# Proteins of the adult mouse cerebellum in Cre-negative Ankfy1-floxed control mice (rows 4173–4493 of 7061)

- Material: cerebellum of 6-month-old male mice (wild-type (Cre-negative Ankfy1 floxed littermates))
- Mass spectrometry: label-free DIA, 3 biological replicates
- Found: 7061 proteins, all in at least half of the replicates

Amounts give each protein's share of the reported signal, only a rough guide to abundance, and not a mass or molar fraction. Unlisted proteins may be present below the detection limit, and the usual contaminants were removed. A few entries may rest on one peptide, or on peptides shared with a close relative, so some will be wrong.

- Etnk1 (Ethanolamine kinase 1); 10 ppm
- Myl6b (Myosin light chain 6B); 10 ppm
- Rnf170 (E3 ubiquitin-protein ligase RNF170); 10 ppm
- Rabl3 (Rab-like protein 3); 10 ppm
- Slc4a8 (Electroneutral sodium bicarbonate exchanger 1); 10 ppm
- Iqgap1 (Ras GTPase-activating-like protein IQGAP1); 10 ppm
- Rab9b (Ras-related protein Rab-9B); 10 ppm
- Dennd4b (DENN domain-containing protein 4B); 10 ppm
- Tfip11 (Tuftelin-interacting protein 11); 10 ppm
- Pigt (GPI-anchor transamidase component PIGT); 10 ppm
- Vamp3 (Vesicle-associated membrane protein 3); 10 ppm
- Gtf2e1 (General transcription factor IIE subunit 1); 10 ppm
- Sympk (Symplekin); 10 ppm
- Mab21l1 (Putative nucleotidyltransferase MAB21L1); 10 ppm
- Gnai3 (Guanine nucleotide-binding protein G(i) subunit alpha-3); 10 ppm
- Mrps27 (Small ribosomal subunit protein mS27); 10 ppm
- Stx5 (Syntaxin-5); 10 ppm
- Eif3m (Eukaryotic translation initiation factor 3 subunit M); 10 ppm
- Hemk2 (Methyltransferase HEMK2); 10 ppm
- Rnf141 (RING finger protein 141); 10 ppm
- Srprb (Signal recognition particle receptor subunit beta); 10 ppm
- Cstf1 (Cleavage stimulation factor subunit 1); 10 ppm
- Stmn3 (Stathmin-3); 10 ppm
- Swap70 (Switch-associated protein 70); 10 ppm
- Dynlt3 (Dynein light chain Tctex-type 3); 10 ppm
- Bloc1s1 (Biogenesis of lysosome-related organelles complex 1 subunit 1); 10 ppm
- Tspyl4 (Testis-specific Y-encoded-like protein 4); 10 ppm
- Ptrh2 (Peptidyl-tRNA hydrolase 2, mitochondrial); 10 ppm
- Serpini1 (Neuroserpin); 10 ppm
- Mgrn1 (E3 ubiquitin-protein ligase MGRN1); 10 ppm
- Vash1 (Tubulinyl-Tyr carboxypeptidase 1); 10 ppm
- Slc6a7 (Sodium-dependent proline transporter); 10 ppm
- Dusp28 (Dual specificity phosphatase 28); 10 ppm
- Rimoc1 (RAB7A-interacting MON1-CCZ1 complex subunit 1); 10 ppm
- Ppp4r3a (Serine/threonine-protein phosphatase 4 regulatory subunit 3A); 10 ppm
- Gjc2 (Gap junction gamma-2 protein); 10 ppm
- Zic1 (Zinc finger protein ZIC 1); 10 ppm
- Lgals3 (Galectin-3); 10 ppm
- Dmwd (Dystrophia myotonica WD repeat-containing protein); 10 ppm
- Rprd1a (Regulation of nuclear pre-mRNA domain-containing protein 1A); 10 ppm
- Pum1 (Pumilio homolog 1); 10 ppm
- Elp6 (Elongator complex protein 6); 10 ppm
- Ttyh2 (Protein tweety homolog 2); 10 ppm
- mt-Nd2 (NADH-ubiquinone oxidoreductase chain 2); 10 ppm
- Mrpl37 (Large ribosomal subunit protein mL37); 10 ppm
- Rab28 (Ras-related protein Rab-28); 10 ppm
- Nrm (Nurim); 10 ppm
- Aass (Alpha-aminoadipic semialdehyde synthase, mitochondrial); 10 ppm
- Cnot2 (CCR4-NOT transcription complex subunit 2); 10 ppm
- C9orf72 (Guanine nucleotide exchange factor C9orf72 homolog); 10 ppm
- Cdk14 (Cyclin-dependent kinase 14); 10 ppm
- Fhit (Bis(5'-adenosyl)-triphosphatase); 10 ppm
- Stard5 (StAR-related lipid transfer protein 5); 10 ppm
- Fsd1l (FSD1-like protein); 10 ppm
- Ugt8 (2-hydroxyacylsphingosine 1-beta-galactosyltransferase); 10 ppm
- Cenpa (Histone H3-like centromeric protein A); 10 ppm, detected in 2 of 3
- Slitrk1 (SLIT and NTRK-like protein 1); 10 ppm
- Pltp (Phospholipid transfer protein); 10 ppm
- Rsl1d1 (Ribosomal L1 domain-containing protein 1); 10 ppm
- Msh2 (DNA mismatch repair protein Msh2); 10 ppm
- Pigu (GPI-anchor transamidase component PIGU); 10 ppm
- Saraf (Store-operated calcium entry-associated regulatory factor); 10 ppm
- Entpd2 (Ectonucleoside triphosphate diphosphohydrolase 2); 10 ppm
- Pcm1 (Pericentriolar material 1 protein); 10 ppm
- Mrpl28 (Large ribosomal subunit protein bL28m); 10 ppm
- Dgkh (Diacylglycerol kinase eta); 10 ppm
- Tmem68 (DGAT1/2-independent enzyme synthesizing storage lipids); 10 ppm
- Kiaa1549 (UPF0606 protein KIAA1549); 10 ppm
- Ankrd13a (Ankyrin repeat domain-containing protein 13A); 10 ppm
- Kit (Mast/stem cell growth factor receptor Kit); 10 ppm
- Cntn6 (Contactin-6); 10 ppm
- Arsg (Arylsulfatase G); 10 ppm
- Fam168a (Protein FAM168A); 10 ppm
- Tspan15 (Tetraspanin-15); 10 ppm
- Nup43 (Nucleoporin Nup43); 10 ppm
- Tubgcp3 (Gamma-tubulin complex component 3); 10 ppm
- Dpy19l1 (Protein C-mannosyl-transferase DPY19L1); 10 ppm
- Pxk (PX domain-containing protein kinase-like protein); 10 ppm
- Brcc3 (Lys-63-specific deubiquitinase BRCC36); 10 ppm
- Znf428 (Zinc finger protein 428); 10 ppm
- Pofut1 (GDP-fucose protein O-fucosyltransferase 1); 10 ppm
- Frmd8 (FERM domain-containing protein 8); 10 ppm
- Senp7 (Sentrin-specific protease 7); 10 ppm
- Mtpap (Poly(A) RNA polymerase, mitochondrial); 10 ppm
- Katnb1 (Katanin p80 WD40 repeat-containing subunit B1); 10 ppm
- Clpx (ATP-dependent clpX-like chaperone, mitochondrial); 10 ppm
- Mtmr6 (Phosphatidylinositol-3,5-bisphosphate 3-phosphatase MTMR6); 10 ppm
- Mbd2 (Methyl-CpG-binding domain protein 2); 10 ppm
- Abl2 (Tyrosine-protein kinase ABL2); 10 ppm
- Bcap29 (B-cell receptor-associated protein 29); 10 ppm
- Trappc11 (Trafficking protein particle complex subunit 11); 10 ppm
- Prpsap1 (Phosphoribosyl pyrophosphate synthase-associated protein 1); 9.9 ppm
- Sec63 (Translocation protein SEC63 homolog); 9.9 ppm
- Rcan3 (Calcipressin-3); 9.9 ppm
- Hdac5 (Histone deacetylase 5); 9.9 ppm
- Vwa1 (von Willebrand factor A domain-containing protein 1); 9.9 ppm
- Prkaa2 (5'-AMP-activated protein kinase catalytic subunit alpha-2); 9.9 ppm
- Commd2 (COMM domain-containing protein 2); 9.9 ppm
- Mrpl13 (Large ribosomal subunit protein uL13m); 9.9 ppm
- Dcaf11 (DDB1- and CUL4-associated factor 11); 9.9 ppm
- Birc2 (Baculoviral IAP repeat-containing protein 2); 9.9 ppm
- Pygl (Glycogen phosphorylase, liver form); 9.9 ppm
- Osbpl10 (Oxysterol-binding protein-related protein 10); 9.9 ppm
- Rusf1 (RUS family member 1); 9.9 ppm
- Adcy8 (Adenylate cyclase type 8); 9.9 ppm
- Actl6a (Actin-like protein 6A); 9.9 ppm
- Pml (Protein PML); 9.9 ppm
- Nudt18 (8-oxo-dGDP phosphatase NUDT18); 9.9 ppm
- Mtm1 (Myotubularin); 9.9 ppm
- Tdp2 (Tyrosyl-DNA phosphodiesterase 2); 9.9 ppm
- Ryr1 (Ryanodine receptor 1); 9.9 ppm
- Serac1 (Protein SERAC1); 9.9 ppm
- Sap30bp (SAP30-binding protein); 9.9 ppm
- Enpp5 (Ectonucleotide pyrophosphatase/phosphodiesterase family member 5); 9.9 ppm
- Lysmd2 (LysM and putative peptidoglycan-binding domain-containing protein 2); 9.9 ppm
- Vamp7 (Vesicle-associated membrane protein 7); 9.9 ppm
- Yy1 (Transcriptional repressor protein YY1); 9.9 ppm
- Tbc1d8b (TBC1 domain family member 8B); 9.9 ppm
- Ptp4a1 (Protein tyrosine phosphatase type IVA 1); 9.9 ppm
- Ptp4a2 (Protein tyrosine phosphatase type IVA 2); 9.9 ppm
- Dxo (Decapping and exoribonuclease protein); 9.9 ppm
- Pak1ip1 (p21-activated protein kinase-interacting protein 1); 9.8 ppm
- Rars2 (Probable arginine--tRNA ligase, mitochondrial); 9.8 ppm
- Znf532 (Zinc finger protein 532); 9.8 ppm
- Sdhaf1 (Succinate dehydrogenase assembly factor 1, mitochondrial); 9.8 ppm
- Pnpla6 (Patatin-like phospholipase domain-containing protein 6); 9.8 ppm
- Cpeb3 (Cytoplasmic polyadenylation element-binding protein 3); 9.8 ppm
- Mblac1 (Metallo-beta-lactamase domain-containing protein 1); 9.8 ppm
- Slc9a3 (Sodium/hydrogen exchanger 3); 9.8 ppm
- Slc35b4 (Nucleotide sugar transporter SLC35B4); 9.8 ppm
- Fbxo3 (F-box only protein 3); 9.8 ppm
- Cacnb3 (Voltage-dependent L-type calcium channel subunit beta-3); 9.8 ppm
- Mbd3 (Methyl-CpG-binding domain protein 3); 9.8 ppm
- Ccz1 (Vacuolar fusion protein CCZ1 homolog); 9.8 ppm
- Ccdc25 (Coiled-coil domain-containing protein 25); 9.7 ppm
- Ttpal (Alpha-tocopherol transfer protein-like); 9.7 ppm
- Katnal1 (Katanin p60 ATPase-containing subunit A-like 1); 9.7 ppm
- Atrn (Attractin); 9.7 ppm
- Pik3ca (Phosphatidylinositol 4,5-bisphosphate 3-kinase catalytic subunit alpha isoform); 9.7 ppm
- Itch (E3 ubiquitin-protein ligase Itchy); 9.7 ppm
- Gtf2a1 (Transcription initiation factor IIA subunit 1); 9.7 ppm
- Xdh (Xanthine dehydrogenase/oxidase); 9.7 ppm
- Ttc39c (Tetratricopeptide repeat protein 39C); 9.7 ppm
- Pld2 (Phospholipase D2); 9.7 ppm
- Ttc19 (Tetratricopeptide repeat protein 19, mitochondrial); 9.7 ppm
- Leo1 (RNA polymerase-associated protein LEO1); 9.7 ppm
- Arih2 (E3 ubiquitin-protein ligase ARIH2); 9.7 ppm
- Phax (Phosphorylated adapter RNA export protein); 9.7 ppm
- Prph (Peripherin); 9.7 ppm
- Abca5 (Cholesterol transporter ABCA5); 9.7 ppm
- Hdhd5 (Haloacid dehalogenase-like hydrolase domain-containing 5); 9.6 ppm
- Mocs3 (Adenylyltransferase and sulfurtransferase MOCS3); 9.6 ppm
- Cxxc5 (CXXC-type zinc finger protein 5); 9.6 ppm
- Ears2 (Nondiscriminating glutamyl-tRNA synthetase EARS2, mitochondrial); 9.6 ppm
- Gnal (Guanine nucleotide-binding protein G(olf) subunit alpha); 9.6 ppm
- Ppp1r3f (Protein phosphatase 1 regulatory subunit 3F); 9.6 ppm
- Tacc2 (Transforming acidic coiled-coil-containing protein 2); 9.6 ppm
- Pard6a (Partitioning defective 6 homolog alpha); 9.6 ppm
- Smarcal1 (SWI/SNF-related matrix-associated actin-dependent regulator of chromatin subfamily A-like protein 1); 9.6 ppm
- Ntmt1 (N-terminal Xaa-Pro-Lys N-methyltransferase 1); 9.6 ppm
- Spock1 (Testican-1); 9.5 ppm
- Agps (Alkyldihydroxyacetonephosphate synthase, peroxisomal); 9.5 ppm
- Sphkap (A-kinase anchor protein SPHKAP); 9.5 ppm
- Naa25 (N-alpha-acetyltransferase 25, NatB auxiliary subunit); 9.5 ppm
- Gpt2 (Alanine aminotransferase 2); 9.5 ppm
- Dmxl1 (DmX-like protein 1); 9.5 ppm
- Dner (Delta and Notch-like epidermal growth factor-related receptor); 9.5 ppm
- Tenm4 (Teneurin-4); 9.5 ppm
- Rnf14 (E3 ubiquitin-protein ligase RNF14); 9.5 ppm
- Acox3 (Peroxisomal acyl-coenzyme A oxidase 3); 9.5 ppm
- Calcoco1 (Calcium-binding and coiled-coil domain-containing protein 1); 9.5 ppm
- Akap8 (A-kinase anchor protein 8); 9.5 ppm
- Fam234b (Protein FAM234B); 9.5 ppm
- Ccdc50 (Coiled-coil domain-containing protein 50); 9.5 ppm
- Nipa1 (Magnesium transporter NIPA1); 9.5 ppm
- Ppp1r18 (Phostensin); 9.5 ppm
- Trip12 (E3 ubiquitin-protein ligase TRIP12); 9.4 ppm
- Hdac1 (Histone deacetylase 1); 9.4 ppm
- Fkbp15 (FK506-binding protein 15); 9.4 ppm
- Abhd17b (Alpha/beta hydrolase domain-containing protein 17B); 9.4 ppm
- Ntpcr (Cancer-related nucleoside-triphosphatase homolog); 9.4 ppm
- Rdh13 (Retinol dehydrogenase 13); 9.4 ppm
- Gaa (Lysosomal alpha-glucosidase); 9.4 ppm
- Rbm5 (RNA-binding protein 5); 9.4 ppm
- Efnb2 (Ephrin-B2); 9.4 ppm
- Pcdhga4 (Protocadherin gamma-A4); 9.4 ppm
- Rabgap1l (Rab GTPase-activating protein 1-like); 9.4 ppm
- Lonp2 (Lon protease homolog 2, peroxisomal); 9.4 ppm
- Ubl5 (Ubiquitin-like protein 5); 9.4 ppm
- Bckdk (Branched-chain alpha-ketoacid dehydrogenase kinase); 9.4 ppm
- Nkiras1 (NF-kappa-B inhibitor-interacting Ras-like protein 1); 9.4 ppm
- Dpagt1 (UDP-N-acetylglucosamine--dolichyl-phosphate N-acetylglucosaminephosphotransferase); 9.4 ppm
- Osbpl3 (Oxysterol-binding protein-related protein 3); 9.4 ppm
- Pmm2 (Phosphomannomutase 2); 9.4 ppm
- Tmed5 (Transmembrane emp24 domain-containing protein 5); 9.4 ppm
- Arhgap17 (Rho GTPase-activating protein 17); 9.4 ppm
- Mrpl34 (Large ribosomal subunit protein bL34m); 9.4 ppm
- Chga (Chromogranin-A); 9.4 ppm
- Nudcd2 (NudC domain-containing protein 2); 9.4 ppm
- Dcun1d3 (DCN1-like protein 3); 9.3 ppm
- Dnajb1 (DnaJ homolog subfamily B member 1); 9.3 ppm
- Mrpl1 (Large ribosomal subunit protein uL1m); 9.3 ppm
- Ppp1r12b (Protein phosphatase 1 regulatory subunit 12B); 9.3 ppm
- Tle5 (TLE family member 5); 9.3 ppm
- Coq4 (Ubiquinone biosynthesis protein COQ4 homolog, mitochondrial); 9.3 ppm
- Mettl16 (RNA N(6)-adenosine-methyltransferase METTL16); 9.3 ppm
- Mrpl11 (Large ribosomal subunit protein uL11m); 9.3 ppm
- Lamb1 (Laminin subunit beta-1); 9.3 ppm
- Plppr2 (Phospholipid phosphatase-related protein type 2); 9.2 ppm
- Rasgrf1 (Ras-specific guanine nucleotide-releasing factor 1); 9.2 ppm
- Slc39a10 (Zinc transporter ZIP10); 9.2 ppm
- Phf20l1 (PHD finger protein 20-like protein 1); 9.2 ppm
- Gjb1 (Gap junction beta-1 protein); 9.2 ppm
- Fntb (Protein farnesyltransferase subunit beta); 9.2 ppm
- Aurkaip1 (Small ribosomal subunit protein mS38); 9.2 ppm
- Iba57 (Iron-sulfur cluster assembly factor IBA57, mitochondrial); 9.2 ppm
- Cand2 (Cullin-associated NEDD8-dissociated protein 2); 9.2 ppm
- Wasf2 (Actin-binding protein WASF2); 9.2 ppm
- Kcna6 (Potassium voltage-gated channel subfamily A member 6); 9.2 ppm
- Nlgn4l (Neuroligin 4-like); 9.2 ppm
- Kank2 (KN motif and ankyrin repeat domain-containing protein 2); 9.2 ppm
- Dennd5b (DENN domain-containing protein 5B); 9.2 ppm
- Icoslg (ICOS ligand); 9.2 ppm
- Surf6 (Surfeit locus protein 6); 9.2 ppm
- Sergef (Secretion-regulating guanine nucleotide exchange factor); 9.2 ppm
- Nhsl2 (NHS-like protein 2); 9.2 ppm
- Noct (Nocturnin); 9.1 ppm
- Meak7 (MTOR-associated protein MEAK7); 9.1 ppm
- Tssc4 (U5 small nuclear ribonucleoprotein TSSC4); 9.1 ppm
- Eif4enif1 (Eukaryotic translation initiation factor 4E transporter); 9.1 ppm
- Q8BGK9 (Uncharacterized protein C3orf18 homolog); 9.1 ppm
- Ppm1f (Protein phosphatase 1F); 9.1 ppm
- Rabgef1 (Rab5 GDP/GTP exchange factor); 9.1 ppm
- Limk1 (LIM domain kinase 1); 9.1 ppm
- Vgf (Neurosecretory protein VGF); 9.1 ppm
- Med23 (Mediator of RNA polymerase II transcription subunit 23); 9.1 ppm
- Josd2 (Josephin-2); 9.1 ppm
- Ncoa1 (Nuclear receptor coactivator 1); 9.1 ppm
- Adcy5 (Adenylate cyclase type 5); 9.1 ppm
- Mdm1 (Nuclear protein MDM1); 9.1 ppm
- Ctcf (Transcriptional repressor CTCF); 9.1 ppm
- Clcn6 (H(+)/Cl(-) exchange transporter 6); 9.1 ppm
- Mtcl1 (Microtubule cross-linking factor 1); 9.1 ppm
- Ppwd1 (Peptidylprolyl isomerase domain and WD repeat-containing protein 1); 9.1 ppm
- Fam133b (Protein FAM133B); 9.1 ppm
- Arid1a (AT-rich interactive domain-containing protein 1A); 9.1 ppm
- Trpc3 (Short transient receptor potential channel 3); 9 ppm
- Tmem63c (Osmosensitive cation channel TMEM63C); 9 ppm
- Arhgap39 (Rho GTPase-activating protein 39); 9 ppm
- Mboat7 (Membrane-bound acylglycerophosphatidylinositol O-acyltransferase MBOAT7); 9 ppm
- Rmc1 (Regulator of MON1-CCZ1 complex); 9 ppm
- Itgb8 (Integrin beta-8); 9 ppm
- Rilpl1 (RILP-like protein 1); 9 ppm
- Larp6 (La-related protein 6); 9 ppm
- Use1 (Vesicle transport protein USE1); 9 ppm
- Tonsl (Tonsoku-like protein); 9 ppm
- Mrpl44 (Large ribosomal subunit protein mL44); 9 ppm
- Atxn1 (Ataxin-1); 9 ppm
- Gamt (Guanidinoacetate N-methyltransferase); 9 ppm
- Echdc3 (Enoyl-CoA hydratase domain-containing protein 3, mitochondrial); 9 ppm
- Elfn2 (Protein phosphatase 1 regulatory subunit 29); 9 ppm
- Vrk1 (Serine/threonine-protein kinase VRK1); 9 ppm
- Grsf1 (G-rich sequence factor 1); 8.9 ppm
- Hectd3 (E3 ubiquitin-protein ligase HECTD3); 8.9 ppm
- Ica1 (Islet cell autoantigen 1); 8.9 ppm
- Ddrgk1 (DDRGK domain-containing protein 1); 8.9 ppm
- Xpot (Exportin-T); 8.9 ppm
- Cabp1 (Calcium-binding protein 1); 8.9 ppm
- Nup107 (Nuclear pore complex protein Nup107); 8.9 ppm
- Hpf1 (Histone PARylation factor 1); 8.9 ppm
- Bicd1 (Protein bicaudal D homolog 1); 8.9 ppm
- Plekhf1 (Pleckstrin homology domain-containing family F member 1); 8.9 ppm
- Zmym2 (Zinc finger MYM-type protein 2); 8.9 ppm
- Gab1 (GRB2-associated-binding protein 1); 8.9 ppm
- Wdr24 (GATOR2 complex protein WDR24); 8.9 ppm
- Rras2 (Ras-related protein R-Ras2); 8.9 ppm
- Get1 (Guided entry of tail-anchored proteins factor 1); 8.9 ppm
- Sqstm1 (Sequestosome-1); 8.9 ppm
- H2ac4 (Histone H2A type 1-B); 8.9 ppm
- Stard7 (StAR-related lipid transfer protein 7, mitochondrial); 8.9 ppm
- Jmy (Junction-mediating and -regulatory protein); 8.9 ppm
- Btbd8 (BTB/POZ domain-containing protein 8); 8.9 ppm
- Arhgef10 (Rho guanine nucleotide exchange factor 10); 8.9 ppm
- Toe1 (Target of EGR1 protein 1); 8.8 ppm
- Arpc1b (Actin-related protein 2/3 complex subunit 1B); 8.8 ppm
- Taf9b (Transcription initiation factor TFIID subunit 9B); 8.8 ppm
- Lpcat1 (Lysophosphatidylcholine acyltransferase 1); 8.8 ppm
- Nanp (N-acylneuraminate-9-phosphatase); 8.8 ppm
- Prkab2 (5'-AMP-activated protein kinase subunit beta-2); 8.8 ppm
- Rfc2 (Replication factor C subunit 2); 8.8 ppm
- Gigyf1 (GRB10-interacting GYF protein 1); 8.8 ppm
- Crnkl1 (Crooked neck-like protein 1); 8.8 ppm
- Galns (N-acetylgalactosamine-6-sulfatase); 8.8 ppm
- Cox15 (Heme A synthase COX15); 8.8 ppm
- Vps41 (Vacuolar protein sorting-associated protein 41 homolog); 8.8 ppm
- Thoc6 (THO complex subunit 6 homolog); 8.8 ppm
- Irf3 (Interferon regulatory factor 3); 8.8 ppm
- Esrra (Steroid hormone receptor ERR1); 8.8 ppm
- Znrf2 (E3 ubiquitin-protein ligase ZNRF2); 8.8 ppm
- Rnf40 (E3 ubiquitin-protein ligase BRE1B); 8.8 ppm
- Cpq (Carboxypeptidase Q); 8.8 ppm
- Mad2l1 (Mitotic spindle assembly checkpoint protein MAD2A); 8.8 ppm
- Rfk (Riboflavin kinase); 8.8 ppm
- Champ1 (Chromosome alignment-maintaining phosphoprotein 1); 8.8 ppm
- Ppm1k (Protein phosphatase Mn(2+)-dependent 1K); 8.7 ppm
- Elmod1 (ELMO domain-containing protein 1); 8.7 ppm
- Fyttd1 (UAP56-interacting factor); 8.7 ppm
- Cast (Calpastatin); 8.7 ppm
- Spcs3 (Signal peptidase complex subunit 3); 8.7 ppm
- Tubgcp4 (Gamma-tubulin complex component 4); 8.7 ppm
- Stim2 (Stromal interaction molecule 2); 8.7 ppm
- Il6st (Interleukin-6 receptor subunit beta); 8.7 ppm
- Cbl (E3 ubiquitin-protein ligase CBL); 8.7 ppm
- Eif2b4 (Translation initiation factor eIF2B subunit delta); 8.7 ppm
- Msto1 (Protein misato homolog 1); 8.7 ppm
- Tub (Tubby protein); 8.7 ppm
- Baalc (Brain and acute leukemia cytoplasmic protein); 8.7 ppm
- Dhcr7 (7-dehydrocholesterol reductase); 8.7 ppm
- Usp19 (Ubiquitin carboxyl-terminal hydrolase 19); 8.7 ppm
- Pag1 (Phosphoprotein associated with glycosphingolipid-enriched microdomains 1); 8.7 ppm
- Elapor2 (Endosome/lysosome-associated apoptosis and autophagy regulator family member 2); 8.7 ppm